## Caenorhabditis elegans CELE_Y37H2A.14 (Transmembrane protein) [A5PEY0]

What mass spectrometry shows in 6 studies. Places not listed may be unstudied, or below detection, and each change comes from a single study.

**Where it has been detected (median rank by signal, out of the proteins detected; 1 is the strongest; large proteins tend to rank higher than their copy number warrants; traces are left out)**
whole organism; rank 1400 of 5100 (2 studies, 740 to 2000)
young adult; rank 3700 of 5400 (1 study)

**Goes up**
ufd-3 mutant vs wild type — whole Caenorhabditis elegans worms — 2.7x (n=3)
day 5 vs day 1 of adulthood, wild type — whole adult C. elegans worms — 2.4x (n=4)
tif-1A RNAi vs control RNAi at adult day 12 — whole adult Caenorhabditis elegans worms fed E. coli HT115 — 2x (n=5)
cisplatin (300 ug/ml, 6 h) vs untreated — 1-day-old adult Caenorhabditis elegans wild-type worms — 1.4x (n=4)

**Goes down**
ncl-1 RNAi vs control RNAi at adult day 2 — whole adult Caenorhabditis elegans worms fed E. coli HT115 — 3.8x (n=5)
ncl-1 RNAi vs control RNAi at adult day 6 — whole adult Caenorhabditis elegans worms fed E. coli HT115 — 3.3x (n=5)

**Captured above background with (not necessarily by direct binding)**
UV-crosslinked vs non-crosslinked oligo(dT) capture, wild type — oligo(dT) pull-downs from young adult wild-type Caenorhabditis elegans worms — quantified only in WT crosslinked (n=2)